Title: Metabolites in 2-day-stored human platelet concentrates (positive-mode LC-MS)

These are platelet concentrates from healthy young male volunteers, stored for two days and sampled from the bag before autologous transfusion. The concentrate holds platelets in the donor's plasma, so both platelet and plasma metabolites are measured. Platelet dense granules store small signalling molecules such as serotonin, adenine nucleotides and epinephrine, which are released when platelets are activated.

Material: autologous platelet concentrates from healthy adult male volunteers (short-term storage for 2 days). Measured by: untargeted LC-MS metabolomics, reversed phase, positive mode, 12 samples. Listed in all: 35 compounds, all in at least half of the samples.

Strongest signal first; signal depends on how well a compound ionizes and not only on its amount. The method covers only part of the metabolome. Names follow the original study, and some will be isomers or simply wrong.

- Nicotinamide
- Choline
- Valine
- Serotonin
- Carnitine
- CAR 2:0
- N-Methylethanolamine phosphate
- Creatine
- Creatinine
- Spermidine
- Adenosine
- Anthranilic acid
- Epinephrine
- Acetylcholine
- IDP  seen in 9 of 12
- Lysine
- Adenine
- 3-Methyleneoxindole
- Ribose
- CAR 4:0;OH  seen in 10 of 12
- 5,6-Dihydrothymine
- 5-Hydroxyisouric acid  seen in 8 of 12
- Pantothenic acid  seen in 11 of 12
- Dimethylglycine
- Uracil
- N-Acetylornithine
- 6-Hydroxykynurenic acid  seen in 8 of 12
- Picolinic acid
- S-Glutathionylcysteine  seen in 8 of 12
- Citrulline
- Phosphoserine
- gamma-Glutamylglutamine  seen in 9 of 12
- Indoxyl
- CAR 5:1
- 4-Pyridoxic acid

Serotonin is among the more intense signals, and epinephrine is also detected; both are counted as dense-granule cargo, and serotonin is taken up by platelets from plasma. Nicotinamide, choline, carnitine and acetylcarnitine (CAR 2:0) also rank high. Some lower-ranked annotations, such as 3-methyleneoxindole, are unusual for human material and may be misassigned.